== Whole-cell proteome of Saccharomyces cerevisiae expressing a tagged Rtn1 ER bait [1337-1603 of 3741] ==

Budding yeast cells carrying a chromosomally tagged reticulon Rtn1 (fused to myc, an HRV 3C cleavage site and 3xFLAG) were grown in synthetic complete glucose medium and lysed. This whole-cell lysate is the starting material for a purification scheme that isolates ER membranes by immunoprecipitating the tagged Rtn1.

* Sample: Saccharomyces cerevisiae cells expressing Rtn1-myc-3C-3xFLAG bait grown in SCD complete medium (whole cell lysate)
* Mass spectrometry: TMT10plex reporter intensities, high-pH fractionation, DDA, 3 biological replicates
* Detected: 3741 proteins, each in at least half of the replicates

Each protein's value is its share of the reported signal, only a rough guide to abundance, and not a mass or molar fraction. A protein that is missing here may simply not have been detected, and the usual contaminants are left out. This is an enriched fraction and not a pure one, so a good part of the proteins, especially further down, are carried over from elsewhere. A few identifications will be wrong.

rank	gene	name	share (%)	annotated_in
1337	SFH5	Phosphatidylinositol transfer protein SFH5	0.018	cytoplasm and endoplasmic reticulum
1338	ARG8	Acetylornithine aminotransferase, mitochondrial	0.018	mitochondrion
1339	ERG5	C-22 sterol desaturase ERG5	0.018	endoplasmic reticulum
1340	HEM13	Oxygen-dependent coproporphyrinogen-III oxidase	0.018	cytoplasm
1341	TDA3	Putative oxidoreductase TDA3	0.018	cytoplasm and late endosome
1342	MAK5	ATP-dependent RNA helicase MAK5	0.018	nucleus and nucleolus
1343	PHO8	Repressible alkaline phosphatase	0.018	vacuole and cytoplasm
1344	TRM8	tRNA (guanine-N(7)-)-methyltransferase	0.018	nucleus
1345	RPL39	Large ribosomal subunit protein eL39	0.018	cytoplasm
1346	HHT1	Histone H3	0.018	nucleus and chromosome
1347	MIC19	MICOS complex subunit MIC19	0.018	mitochondrion
1348	GPX2	Glutathione peroxidase-like peroxiredoxin 2	0.018	cytoplasm and nucleus
1349	ETR1	Enoyl-[acyl-carrier-protein] reductase, mitochondrial	0.018	mitochondrion
1350	DRS2	Phospholipid-transporting ATPase DRS2	0.018	Golgi and endosome membrane
1351	TAF1	Transcription initiation factor TFIID subunit 1	0.018	nucleus
1352	YGR266W	Uncharacterized protein YGR266W	0.018	
1353	SET5	Histone-lysine N-methyltransferase SET5	0.018	nucleus and chromosome
1354	SRB4	Mediator of RNA polymerase II transcription subunit 17	0.018	nucleus
1355	SCJ1	DnaJ-related protein SCJ1	0.018	endoplasmic reticulum
1356	SFB2	SED5-binding protein 2	0.018	cytoplasm and Golgi
1357	SST2	Protein SST2	0.018	
1358	DOT6	Transcriptional regulatory protein DOT6	0.018	nucleus
1359	APD1	Actin patches distal protein 1	0.018	cytoplasm and nucleus
1360	DHR2	Probable ATP-dependent RNA helicase DHR2	0.018	nucleus and nucleolus
1361	LEU9	2-isopropylmalate synthase 2, mitochondrial	0.018	mitochondrion
1362	RGD1	RHO GTPase-activating protein RGD1	0.018	cytoplasm
1363	DDP1	Diphosphoinositol polyphosphate phosphohydrolase DDP1	0.018	cytoplasm and nucleus
1364	STE12	Protein STE12	0.017	nucleus
1365	VMA7	V-type proton ATPase subunit F	0.017	vacuole
1366	PMC1	Calcium-transporting ATPase 2	0.017	vacuole
1367	MET12	Methylenetetrahydrofolate reductase 1	0.017	
1368	PTC5	[Pyruvate dehydrogenase [acetyl-transferring]]-phosphatase 1, mitochondrial	0.017	mitochondrion
1369	PUP3	Proteasome subunit beta type-3	0.017	cytoplasm and nucleus
1370	ARC40	Actin-related protein 2/3 complex subunit 1	0.017	cytoplasm and cytoskeleton
1371	PRE10	Probable proteasome subunit alpha type-7	0.017	cytoplasm and nucleus
1372	NDC1	Nucleoporin NDC1	0.017	nucleus and nuclear pore complex
1373	PCM1	Phosphoacetylglucosamine mutase	0.017	cytoplasm and nucleus
1374	IFA38	Very-long-chain 3-oxoacyl-CoA reductase	0.017	endoplasmic reticulum
1375	OSM1	Fumarate reductase 2	0.017	mitochondrion
1376	ERV25	Endoplasmic reticulum vesicle protein 25	0.017	endoplasmic reticulum and Golgi
1377	ADR1	Regulatory protein ADR1	0.017	nucleus
1378	HEH2	Inner nuclear membrane protein HEH2	0.017	nucleus
1379	ATG27	Autophagy-related protein 27	0.017	cytoplasmic vesicle membrane and Golgi
1380	DOT5	Peroxiredoxin DOT5	0.017	nucleus and chromosome
1381	OSH6	Oxysterol-binding protein homolog 6	0.017	cytoplasm and cell membrane
1382	UTP9	U3 small nucleolar RNA-associated protein 9	0.017	nucleus and nucleolus
1383	RPO26	DNA-directed RNA polymerases I, II, and III subunit RPABC2	0.017	cytoplasm and nucleus
1384	ENT5	Epsin-5	0.017	cytoplasm and endosome membrane
1385	ECM1	Shuttling pre-60S factor ECM1	0.017	nucleus and nucleolus
1386	YJR096W	Uncharacterized oxidoreductase YJR096W	0.017	
1387	NFS1	Cysteine desulfurase, mitochondrial	0.017	mitochondrion
1388	WBP1	Dolichyl-diphosphooligosaccharide--protein glycosyltransferase subunit WBP1	0.017	endoplasmic reticulum
1389	EFM1	Protein-lysine N-methyltransferase EFM1	0.017	cytoplasm
1390	SLH1	RQC trigger complex helicase SLH1	0.017	cytoplasm and cytosol
1391	HSP150	Cell wall mannoprotein HSP150	0.017	secreted and cell wall
1392	PAN3	PAN2-PAN3 deadenylation complex subunit PAN3	0.017	cytoplasm
1393	GOR1	Glyoxylate reductase 1	0.017	cytoplasm and nucleus
1394	UTP11	U3 small nucleolar RNA-associated protein 11	0.017	nucleus and nucleolus
1395	PDP3	NuA3 HAT complex component PDP3	0.017	nucleus and cytoplasm
1396	RTG2	Retrograde regulation protein 2	0.017	
1397	RTC3	Restriction of telomere capping protein 3	0.017	cytoplasm and nucleus
1398	SEC63	Protein translocation protein SEC63	0.017	endoplasmic reticulum and nucleus
1399	PLB1	Lysophospholipase 1	0.017	cell membrane
1400	DIP5	Dicarboxylic amino acid permease	0.017	membrane
1401	RSA3	Ribosome assembly protein 3	0.017	nucleus and nucleolus
1402	PLP2	Phosducin-like protein 2	0.017	cytoplasm
1403	GAL11	Mediator of RNA polymerase II transcription subunit 15	0.017	nucleus
1404	WHI4	Protein WHI4	0.017	cytoplasm
1405	CPR7	Peptidyl-prolyl cis-trans isomerase CYP7	0.017	
1406	LAS17	Proline-rich protein LAS17	0.017	
1407	DIG1	Down-regulator of invasive growth 1	0.017	nucleus
1408	AYR1	NADPH-dependent 1-acyldihydroxyacetone phosphate reductase	0.017	lipid droplet and mitochondrion
1409	ALT1	Alanine aminotransferase, mitochondrial	0.017	mitochondrion
1410	ADP1	Probable ATP-dependent permease	0.017	endoplasmic reticulum
1411	TAF6	SAGA complex/transcription factor TFIID complex subunit TAF6	0.017	nucleus and cytoplasm
1412	ISW2	ISWI chromatin-remodeling complex ATPase ISW2	0.017	nucleus
1413	SLY1	Protein SLY1	0.017	cytoplasm and membrane
1414	HAL5	Serine/threonine-protein kinase HAL5	0.017	
1415	AGE2	ADP-ribosylation factor GTPase-activating protein effector protein 2	0.017	cytoplasm and Golgi
1416	LSM12	Protein LSM12	0.017	cytoplasm and nucleus
1417	TCD2	tRNA threonylcarbamoyladenosine dehydratase 2	0.016	mitochondrion
1418	APL4	AP-1 complex subunit gamma-1	0.016	cytoplasm and Golgi
1419	CWH43	Protein CWH43	0.016	cell membrane and endoplasmic reticulum
1420	LYS1	Saccharopine dehydrogenase [NAD(+), L-lysine-forming]	0.016	peroxisome
1421	YVH1	Tyrosine-protein phosphatase YVH1	0.016	
1422	BUL1	Ubiquitin ligase-binding protein BUL1	0.016	cytoplasm
1423	SRP21	Signal recognition particle subunit SRP21	0.016	cytoplasm and nucleus
1424	SLF1	Protein SLF1	0.016	
1425	YGR210C	Uncharacterized GTP-binding protein YGR210C	0.016	
1426	SHE3	SWI5-dependent HO expression protein 3	0.016	endoplasmic reticulum
1427	SIS2	Phosphopantothenoylcysteine decarboxylase subunit SIS2	0.016	nucleus and cytoplasm
1428	UTP25	U3 small nucleolar RNA-associated protein 25	0.016	nucleus and nucleolus
1429	PRO1	Glutamate 5-kinase	0.016	cytoplasm
1430	SQT1	Ribosome assembly protein SQT1	0.016	
1431	TYW1	S-adenosyl-L-methionine-dependent tRNA 4-demethylwyosine synthase	0.016	endoplasmic reticulum
1432	PKH3	Serine/threonine-protein kinase PKH3	0.016	
1433	CAF16	CCR4-associated factor 16	0.016	cytoplasm and nucleus
1434	SSH1	Sec sixty-one protein homolog	0.016	endoplasmic reticulum
1435	UTR1	NAD(+) kinase	0.016	
1436	YHR097C	Uncharacterized protein YHR097C	0.016	cytoplasm and nucleus
1437	UBX5	UBX domain-containing protein 5	0.016	nucleus and cytoplasm
1438	YOR131C	Uncharacterized hydrolase YOR131C	0.016	cytoplasm and nucleus
1439	PSG1	PMA1 stabilization in the Golgi protein 1	0.016	Golgi and cytoplasmic vesicle
1440	MNN9	Mannan polymerase complexes subunit MNN9	0.016	endoplasmic reticulum and Golgi
1441	YHR112C	Uncharacterized trans-sulfuration enzyme YHR112C	0.016	
1442	RTT10	tRNA (34-2'-O)-methyltransferase regulator RTT10	0.016	cytoplasm and endosome
1443	DPH2	2-(3-amino-3-carboxypropyl)histidine synthase subunit 2	0.016	cytoplasm
1444	BSP1	F-actin capping regulator BSP1	0.016	cytoplasm and cytoskeleton
1445	MRPL10	Large ribosomal subunit protein uL15m	0.016	mitochondrion
1446	RPL37B	Large ribosomal subunit protein eL37B	0.016	cytoplasm
1447	DID2	Vacuolar protein-sorting-associated protein 46	0.016	endosome membrane and endomembrane system
1448	SAC1	Phosphatidylinositol-3-phosphatase SAC1	0.016	endoplasmic reticulum and Golgi
1449	RSC1	Chromatin structure-remodeling complex subunit RSC1	0.016	nucleus
1450	NVJ2	Nucleus-vacuole junction protein 2	0.016	endoplasmic reticulum and nucleus
1451	MAP2	Methionine aminopeptidase 2	0.016	cytoplasm
1452	YCR016W	Uncharacterized protein YCR016W	0.016	
1453	GLE2	mRNA export factor GLE2	0.016	nucleus and nuclear pore complex
1454	AVT1	Vacuolar amino acid transporter 1	0.016	vacuole
1455	MSS51	Protein MSS51, mitochondrial	0.016	mitochondrion
1456	UBX2	UBX domain-containing protein 2	0.016	endoplasmic reticulum
1457	MRPL3	Large ribosomal subunit protein mL44	0.016	mitochondrion
1458	PRE1	Proteasome subunit beta type-4	0.016	cytoplasm and nucleus
1459	YML131W	Uncharacterized membrane protein YML131W	0.016	membrane
1460	PUS4	tRNA pseudouridine synthase 4	0.016	nucleus and mitochondrion
1461	COG8	Conserved oligomeric Golgi complex subunit 8	0.016	Golgi
1462	EFM4	Protein-lysine N-methyltransferase EFM4	0.016	cytoplasm
1463	PMT4	Dolichyl-phosphate-mannose--protein mannosyltransferase 4	0.016	endoplasmic reticulum
1464	NAT2	Putative N-terminal acetyltransferase 2	0.016	cytoplasm
1465	MDE1	Methylthioribulose-1-phosphate dehydratase	0.016	cytoplasm
1466	SSS1	Protein transport protein SSS1	0.016	endoplasmic reticulum
1467	HMG1	3-hydroxy-3-methylglutaryl-coenzyme A reductase 1	0.016	endoplasmic reticulum and nucleus
1468	CAB4	Phosphopantetheine adenylyltransferase	0.016	cytoplasm and nucleus
1469	PDR12	ATP-dependent permease PDR12	0.016	cell membrane
1470	YBR053C	Uncharacterized protein YBR053C	0.016	
1471	YJL055W	LOG family protein YJL055W	0.016	
1472	CHS1	Chitin synthase 1	0.016	cell membrane
1473	SEC8	Exocyst complex component SEC8	0.016	cytoplasm and cell membrane
1474	SIL1	Nucleotide exchange factor SIL1	0.016	endoplasmic reticulum
1475	APL3	AP-2 complex subunit alpha	0.016	cell membrane and membrane
1476	COG6	Conserved oligomeric Golgi complex subunit 6	0.016	Golgi
1477	IML1	Vacuolar membrane-associated protein IML1	0.016	vacuole
1478	VTI1	t-SNARE VTI1	0.016	prevacuolar compartment membrane and Golgi
1479	IRA1	Inhibitory regulator protein IRA1	0.015	cytoplasm
1480	MRPL17	Large ribosomal subunit protein mL46	0.015	mitochondrion
1481	MGM1	Dynamin-like GTPase MGM1, mitochondrial	0.015	mitochondrion
1482	NAB6	RNA-binding protein NAB6	0.015	cytoplasm
1483	ATM1	Iron-sulfur clusters transporter ATM1, mitochondrial	0.015	mitochondrion
1484	ALG11	GDP-Man:Man(3)GlcNAc(2)-PP-Dol alpha-1,2-mannosyltransferase	0.015	endoplasmic reticulum
1485	HEM14	Protoporphyrinogen oxidase	0.015	mitochondrion
1486	COQ6	Ubiquinone biosynthesis monooxygenase COQ6, mitochondrial	0.015	mitochondrion
1487	UBX4	UBX domain-containing protein 4	0.015	nucleus and cytoplasm
1488	RSC2	Chromatin structure-remodeling complex subunit RSC2	0.015	nucleus
1489	RIB1	GTP cyclohydrolase-2	0.015	
1490	GRX3	Monothiol glutaredoxin-3	0.015	
1491	KIN2	Serine/threonine-protein kinase KIN2	0.015	cytoplasm and cell membrane
1492	ELF1	Transcription elongation factor 1	0.015	nucleus
1493	YGL039W	Putative uncharacterized oxidoreductase YGL039W	0.015	
1494	THO1	Protein THO1	0.015	
1495	DPH6	Diphthine--ammonia ligase	0.015	cytoplasm
1496	SSP120	Protein SSP120	0.015	
1497	CAB3	Coenzyme A biosynthesis protein 3	0.015	cytoplasm
1498	YNR021W	UPF0674 endoplasmic reticulum membrane protein YNR021W	0.015	endoplasmic reticulum
1499	ERG27	3-keto-steroid reductase ERG27	0.015	endoplasmic reticulum and lipid droplet
1500	BUD4	Bud site selection protein 4	0.015	bud neck
1501	CGI121	EKC/KEOPS complex subunit CGI121	0.015	nucleus and chromosome
1502	BDH1	(R,R)-butanediol dehydrogenase	0.015	cytoplasm
1503	RPB11	DNA-directed RNA polymerase II subunit RPB11	0.015	nucleus
1504	SPE2	S-adenosylmethionine decarboxylase proenzyme	0.015	
1505	PFF1	Vacuolar membrane protease	0.015	vacuole
1506	SEC1	Protein transport protein SEC1	0.015	
1507	SEC28	Coatomer subunit epsilon	0.015	cytoplasm and Golgi
1508	VOA1	V0 assembly protein 1	0.015	vacuole and endoplasmic reticulum
1509	GDH2	NAD-specific glutamate dehydrogenase	0.015	
1510	MDJ1	DnaJ homolog 1, mitochondrial	0.015	mitochondrion
1511	ODC2	Mitochondrial 2-oxodicarboxylate carrier 2	0.015	mitochondrion
1512	GLO1	Glyoxalase I	0.015	
1513	YSP2	Membrane-anchored lipid-binding protein YSP2	0.015	mitochondrion and endoplasmic reticulum
1514	CDC24	Cell division control protein 24	0.015	
1515	ENT1	Epsin-1	0.015	cytoplasm and membrane
1516	UTH1	Probable secreted beta-glucosidase UTH1	0.015	mitochondrion and secreted
1517	MYO4	Myosin-4	0.015	bud
1518	GAR1	H/ACA ribonucleoprotein complex subunit GAR1	0.015	nucleus and nucleolus
1519	HXT1	Low-affinity glucose transporter HXT1	0.015	membrane
1520	PEP4	Saccharopepsin	0.015	vacuole
1521	SER3	D-3-phosphoglycerate dehydrogenase 1	0.015	
1522	SOD2	Superoxide dismutase [Mn], mitochondrial	0.015	mitochondrion
1523	KIC1	Serine/threonine-protein kinase KIC1	0.015	
1524	RPL4A	Large ribosomal subunit protein uL4A	0.015	cytoplasm and nucleus
1525	MHR1	Large ribosomal subunit protein mL67	0.015	nucleus and mitochondrion
1526	POP1	Ribonucleases P/MRP protein subunit POP1	0.015	cytoplasm and nucleus
1527	VHS2	Protein VHS2	0.015	cytoplasm
1528	DNF2	Phospholipid-transporting ATPase DNF2	0.015	cell membrane
1529	HTB2	Histone H2B.2	0.015	nucleus and chromosome
1530	STT3	Dolichyl-diphosphooligosaccharide--protein glycosyltransferase subunit STT3	0.015	endoplasmic reticulum
1531	LSM4	LSM complex subunit LSM4	0.015	nucleus and cytoplasm
1532	SUM1	Suppressor of mar1-1 protein	0.015	nucleus
1533	CDC55	Protein phosphatase PP2A regulatory subunit B	0.015	
1534	YMR124W	Uncharacterized protein YMR124W	0.015	
1535	CCL1	Cyclin CCL1	0.015	
1536	UBX7	UBX domain-containing protein 7	0.015	endoplasmic reticulum
1537	PXR1	Protein PXR1	0.015	nucleus and nucleolus
1538	PTH2	Peptidyl-tRNA hydrolase 2	0.015	cytoplasm
1539	CKB2	Casein kinase II subunit beta'	0.015	
1540	SDH5	Succinate dehydrogenase assembly factor 2, mitochondrial	0.015	mitochondrion
1541	NAB3	Nuclear polyadenylated RNA-binding protein 3	0.015	nucleus and nucleoplasm
1542	LCB1	Serine palmitoyltransferase 1	0.015	cytoplasm and endoplasmic reticulum
1543	FIP1	Pre-mRNA polyadenylation factor FIP1	0.015	nucleus
1544	MSC1	Meiotic sister chromatid recombination protein 1	0.015	
1545	YHR127W	Uncharacterized protein YHR127W	0.015	
1546	FAR8	Factor arrest protein 8	0.015	cytoplasm and endoplasmic reticulum
1547	GYP5	GTPase-activating protein GYP5	0.015	cytoplasm and bud
1548	ARP9	Actin-like protein ARP9	0.015	nucleus
1549	SDO1	Ribosome maturation protein SDO1	0.015	cytoplasm and nucleus
1550	SGF73	SAGA complex subunit SGF73	0.015	nucleus and cytoplasm
1551	SLM1	Phosphatidylinositol 4,5-bisphosphate-binding protein SLM1	0.015	cell membrane
1552	HOG1	Mitogen-activated protein kinase HOG1	0.015	cytoplasm and nucleus
1553	SEA4	SEH-associated protein 4	0.015	cytoplasm and vacuole
1554	HER1	HMG2-induced ER-remodeling protein 1	0.015	cytoplasm
1555	DNF3	Probable phospholipid-transporting ATPase DNF3	0.015	Golgi and endosome membrane
1556	NUP100	Nucleoporin NUP100/NSP100	0.015	nucleus and nuclear pore complex
1557	YPK1	Serine/threonine-protein kinase YPK1	0.015	cytoplasm and cell membrane
1558	COX6	Cytochrome c oxidase subunit 6, mitochondrial	0.015	mitochondrion
1559	DCP1	mRNA-decapping enzyme subunit 1	0.014	cytoplasm and p-body
1560	NUT1	Mediator of RNA polymerase II transcription subunit 5	0.014	nucleus
1561	DOP1	Protein DOP1	0.014	Golgi
1562	TAF2	Transcription initiation factor TFIID subunit 2	0.014	nucleus
1563	TAE1	Alpha N-terminal protein methyltransferase 1	0.014	cytoplasm
1564	RTT102	Regulator of Ty1 transposition protein 102	0.014	nucleus
1565	COQ1	Hexaprenyl pyrophosphate synthase, mitochondrial	0.014	mitochondrion
1566	EHT1	Medium-chain fatty acid ethyl ester synthase/esterase 2	0.014	
1567	DOM34	Protein DOM34	0.014	cytoplasm
1568	NUC1	Mitochondrial nuclease	0.014	mitochondrion
1569	MAM33	Mitochondrial acidic protein MAM33	0.014	mitochondrion
1570	MAK16	Protein MAK16	0.014	nucleus
1571	MGM101	Mitochondrial genome maintenance protein MGM101	0.014	mitochondrion
1572	NTE1	Lysophospholipase NTE1	0.014	endoplasmic reticulum and lipid droplet
1573	CEG1	mRNA-capping enzyme subunit alpha	0.014	nucleus
1574	KTR4	Probable mannosyltransferase KTR4	0.014	membrane
1575	DUG2	Probable di- and tripeptidase DUG2	0.014	cytoplasm and nucleus
1576	CST6	ATF/CREB activator 2	0.014	nucleus
1577	DRE2	Fe-S cluster assembly protein DRE2	0.014	cytoplasm and mitochondrion
1578	GPT2	Glycerol-3-phosphate O-acyltransferase 2	0.014	lipid droplet and endoplasmic reticulum
1579	SEC62	Translocation protein SEC62	0.014	endoplasmic reticulum
1580	KIN4	Serine/threonine-protein kinase KIN4	0.014	
1581	BUD22	Bud site selection protein 22	0.014	nucleus
1582	BIK1	Nuclear fusion protein BIK1	0.014	cytoplasm and cytoskeleton
1583	MAD1	Spindle assembly checkpoint component MAD1	0.014	nucleus
1584	SKP2	F-box protein SKP2	0.014	cytoplasm
1585	SEC17	Alpha-soluble NSF attachment protein	0.014	membrane
1586	KEX1	Pheromone-processing carboxypeptidase KEX1	0.014	Golgi
1587	RPN10	26S proteasome regulatory subunit RPN10	0.014	
1588	ECM15	UPF0045 protein ECM15	0.014	cytoplasm and nucleus
1589	NAM7	ATP-dependent helicase NAM7	0.014	cytoplasm
1590	HBS1	Elongation factor 1 alpha-like protein	0.014	cytoplasm
1591	MRP49	Large ribosomal subunit protein mL61	0.014	mitochondrion
1592	PEP8	Carboxypeptidase Y-deficient protein 8	0.014	
1593	APM1	AP-1 complex subunit mu-1-I	0.014	cytoplasmic vesicle and clathrin-coated vesicle membrane
1594	YMC2	Carrier protein YMC2, mitochondrial	0.014	mitochondrion
1595	MDY2	Ubiquitin-like protein MDY2	0.014	cytoplasm and cytosol
1596	GCY1	Glycerol 2-dehydrogenase (NADP(+))	0.014	cytoplasm
1597	TIP20	Protein transport protein TIP20	0.014	endoplasmic reticulum
1598	IML2	Inclusion body clearance protein IML2	0.014	cytoplasm and nucleus
1599	VPS54	Vacuolar protein sorting-associated protein 54	0.014	Golgi and endosome membrane
1600	GLC3	1,4-alpha-glucan-branching enzyme	0.014	cytoplasm
1601	MXR1	Peptide methionine sulfoxide reductase	0.014	
1602	RPA12	DNA-directed RNA polymerase I subunit RPA12	0.014	nucleus and nucleolus
1603	PAI3	Protease A inhibitor 3	0.014	